AASDH, Beta-alanine-activating enzyme, Homo sapiens

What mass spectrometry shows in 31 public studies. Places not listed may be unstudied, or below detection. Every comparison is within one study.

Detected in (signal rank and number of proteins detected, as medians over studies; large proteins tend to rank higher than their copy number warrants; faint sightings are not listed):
* HepaRG cells  no. 1100 of 2400 (1 study)
* neural stem cell spheroids  no. 1500 of 2600 (1 study)
* skeletal muscle  no. 3200 of 5100 (1 study)
* peripheral blood leukemia cells  no. 3400 of 5800 (1 study)
* embryoid bodies  no. 4400 of 9500 (1 study)
* foreskin fibroblasts  no. 4400 of 9000 (1 study)
* PSN1 cells  no. 5400 of 8900 (1 study)
* induced pluripotent stem cells  no. 5600 of 9600 (2 studies, 4700 to 6500)
* HEK293T cells  no. 5500 of 9300 (2 studies, 4900 to 6200)
* U2OS cells  no. 5700 of 8700 (1 study)
* HEK293 cells  no. 7200 of 11000 (1 study)

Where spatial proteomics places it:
* cytosol, including cytoskeleton  HCC827 cells, NCI-H322 cells, U251 cells
* nucleus  NCI-H1975 cells, NCI-H2009 cells

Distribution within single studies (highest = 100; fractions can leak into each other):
* SK-BR-3 cells 100, LCC2 cells 93, HCC1937 cells 80, HCC1954 cells 80, down to HCC70 cells 49
* HCC1419 cells 100, HCC1143 cells 80, CAL-51 cells 68, T47D cells 67, down to MDA-MB-157 cells 44
* foreskin fibroblasts 100, embryoid bodies 32, embryonic stem cells 19
* RPMI-8402 cells 100, SEM cells 84, LC4-1 cells 83, SUP-B15 cells 81, down to A3 cells 18

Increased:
* human Calu-3 lung adenocarcinoma cells; alpha variant SARS-CoV-2 (7 days) vs not infected: 1.6-fold (n=3)
* cultured human cells (FamC set); Torin vs DMSO: 1.4-fold (n=4)
* embryoid bodies differentiated from human H9 embryonic stem cells vs human H9 embryonic stem cells; embryoid body differentiation vs undifferentiated stem cells: 1.6-fold (n=3)
* embryoid bodies differentiated from human HS980 embryonic stem cells vs human HS980 embryonic stem cells; embryoid body differentiation vs undifferentiated stem cells: 2.5-fold (n=3)
* 3D neural stem cell spheroids derived from human SBAD2 iPSCs by neural induction vs human SBAD2 induced pluripotent stem cells; day 21 neural stem cells vs day 0 iPSCs: quantified only in D21 control (n=5)
* human SW1222 colorectal cancer cells; hypoxia vs normoxia, both at pH 7.4: 1.8-fold (n=3)

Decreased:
* human A375 melanoma cells; CR-1-31-B (10 nM, 36 h) vs DMSO: quantified only in A375 DMSO (n=4)
* proliferative early-passage human IMR90 lung fibroblasts; DMAG-17 (3 days) vs untreated: quantified only in untreated (n=3)
* human hiPSC-derived Ngn2-induced neurons vs human hiPSCs; Ngn2-induced neurons (18 days) vs hiPSCs: 22-fold (n=2)
* H9 human embryonic stem cells differentiating into induced neurons by NGN2 induction; day 6 vs day 0 of neuronal differentiation: 1.5-fold (n=2)
* H9 human embryonic stem cells differentiating into induced neurons by NGN2 induction; day 8 vs day 0 of neuronal differentiation: 1.5-fold (n=2)
* H9 human embryonic stem cells differentiating into induced neurons by NGN2 induction; day 10 vs day 0 of neuronal differentiation: 1.7-fold (n=2)
* H9 human embryonic stem cells differentiating into induced neurons by NGN2 induction; day 12 vs day 0 of neuronal differentiation: 2-fold (n=2)
* human iPSC-derived cells carrying doxycycline-inducible NGN2, cultured feeder-free; day 7 of neuronal induction vs undifferentiated iPSCs: 1.7-fold (n=3)
* human PC3 cells; compound T (48 h) vs DMSO: 1.7-fold (n=3)
* human SW1222 colorectal cancer cells; acidic pH 6.4 vs pH 7.4, both in hypoxia: 1.5-fold (n=3)

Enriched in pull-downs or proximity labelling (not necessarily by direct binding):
* streptavidin BioID pull-downs from human HEK293 T-REx Flp-In cells; METTL3-BirA* (C-terminal) pull-down vs NLS-BirA*: 2.1-fold (n=4)
* streptavidin pull-downs from human HEK293T (Flp-In T-REx 293) cells with tetracycline-induced expression of the biotin ligase BirA*, grown with biotin; PSMA4-BirA* pull-down vs BirA* alone: 3.6-fold (n=4)
* neutravidin pull-downs of biotinylated proteins from human NB4 cells expressing BirA ligase; C/EBPα p30-BirA vs BirA alone: quantified only in p30-BirA (n=4)
* streptavidin pull-downs from human U2OS cells expressing myc-BirA* constructs; myc-BirA*-TLE3 proximity labelling vs myc-BirA* alone: 5.6-fold (n=2)

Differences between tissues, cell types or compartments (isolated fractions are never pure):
* Homo sapiens CD4+ T cells; nucleus vs cytosol, resting cells: 1.9-fold lower (n=3)
* Homo sapiens CD4+ T cells; membrane/organelle fraction vs cytosol, resting cells: 1.9-fold lower (n=3)
* Homo sapiens; foreskin fibroblasts vs H9 embryonic stem cells: 5.2-fold higher (n=3)

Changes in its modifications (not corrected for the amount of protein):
* S649 phosphorylation (Q4L235): human BT-474 cells; 10% serum (10 min) vs untreated: 2.7-fold higher (n=4)
* S649 phosphorylation (Q4L235): human cardiac myocytes (HCM) in culture; 10% serum (10 min) vs untreated: 3-fold higher (n=4)
* S649 phosphorylation (Q4L235): human HaCaT cells; 10% serum (10 min) vs untreated: 5-fold higher (n=4)
* S649 phosphorylation (Q4L235): human MIA PaCa-2 cells; 10% serum (10 min) vs untreated: 2.4-fold higher (n=4)
* S649 phosphorylation (Q4L235): human SU-DHL-4 cells; additional 10% serum (10 min) vs untreated: 1.8-fold higher (n=4)
* S724 phosphorylation (Q4L235): human cardiac myocytes (HCM) in culture; 10% serum (10 min) vs untreated: 4.2-fold higher (n=4)
* S724 phosphorylation (Q4L235): human pluripotent stem cells differentiating into cerebral organoids; 4 days vs 0 min of differentiation: 1.4-fold lower (n=4)
* S724 phosphorylation (Q4L235): human pluripotent stem cells differentiating into cerebral organoids; 8 days vs 0 min of differentiation: 1.4-fold lower (n=4)